atpH (ATP synthase subunit delta), Rhizobium favelukesii

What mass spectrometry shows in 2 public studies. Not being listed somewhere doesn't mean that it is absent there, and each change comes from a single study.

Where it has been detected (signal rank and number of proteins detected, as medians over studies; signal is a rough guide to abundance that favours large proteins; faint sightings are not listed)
* cultured cells	no. 99 of 3300 (1 study)

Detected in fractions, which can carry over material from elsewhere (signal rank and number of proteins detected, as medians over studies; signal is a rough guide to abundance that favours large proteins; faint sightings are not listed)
* cultured cells, membranes	no. 44 of 2800 (1 study)
* cultured cells, cytosol	no. 540 of 1800 (1 study)